PE P-18:1_18:0

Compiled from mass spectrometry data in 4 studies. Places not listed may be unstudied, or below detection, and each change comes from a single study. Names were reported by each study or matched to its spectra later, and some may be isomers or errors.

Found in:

MCF-7 cells (Homo sapiens)	1 study
T-47D cells (Homo sapiens)	1 study
A549 cells (Homo sapiens)	1 study
bone marrow-derived macrophages (Mus musculus)	1 study
liver (Mus musculus)	1 study

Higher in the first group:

bone marrow-derived macrophages from male C57BL/6J mice; TLR2 ligand (48 h) vs untreated: 2.2-fold (n=4)
bone marrow-derived macrophages from male C57BL/6J mice; TLR7 ligand (48 h) vs untreated: 2.8-fold (n=4)
bone marrow-derived macrophages from male C57BL/6J mice; TLR9 ligand (48 h) vs untreated: 3-fold (n=4)
bone marrow-derived macrophages differentiated in culture from C57BL/6J mice; TLR2 ligand (48 h) vs untreated: 2.2-fold (n=4)
bone marrow-derived macrophages differentiated in culture from C57BL/6J mice; TLR7 ligand (48 h) vs untreated: 2.4-fold (n=4)
bone marrow-derived macrophages differentiated in culture from C57BL/6J mice; TLR9 ligand (48 h) vs untreated: 2.4-fold (n=4)
bone marrow-derived macrophages from C57BL/6J mice; TLR2 ligand (48 h) vs untreated, wild type: 1.8-fold (n=4)
bone marrow-derived macrophages from C57BL/6J mice; TLR2 ligand (48 h) vs untreated, TRIF knockout: 1.6-fold (n=4)
bone marrow-derived macrophages from C57BL/6J mice; TLR4 ligand (48 h) vs untreated, TRIF knockout: 1.8-fold (n=3)
bone marrow-derived macrophages from C57BL/6J mice; TLR2 ligand (48 h) vs untreated: 2-fold (n=4)
bone marrow-derived macrophages from C57BL/6J mice; TLR7 ligand (48 h) vs untreated: 2-fold (n=4)
bone marrow-derived macrophages from C57BL/6J mice; TLR9 ligand (48 h) vs untreated: 2.2-fold (n=4)
bone marrow-derived macrophages from C57BL/6J mice, IFNAR knockout; TLR4 ligand vs untreated, in IFNAR knockout cells: 2-fold (n=4)

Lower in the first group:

bone marrow-derived macrophages from male C57BL/6J mice; acetylated LDL preload vs untreated: 1.9-fold (n=4)
bone marrow-derived macrophages from male C57BL/6J mice; TLR3 ligand (48 h) vs untreated: 1.6-fold (n=4)
bone marrow-derived macrophages differentiated in culture from C57BL/6J mice; TLR3 ligand (48 h) vs untreated: 1.9-fold (n=4)
bone marrow-derived macrophages from C57BL/6J mice; TLR3 ligand (48 h) vs untreated, wild type: 1.7-fold (n=3)
bone marrow-derived macrophages from C57BL/6J mice, wild-type; TLR3 ligand vs untreated: 1.6-fold (n=4)
bone marrow-derived macrophages from C57BL/6J mice, IFNAR knockout; TLR4 ligand plus interferon-gamma vs untreated, in IFNAR knockout cells: 1.6-fold (n=4)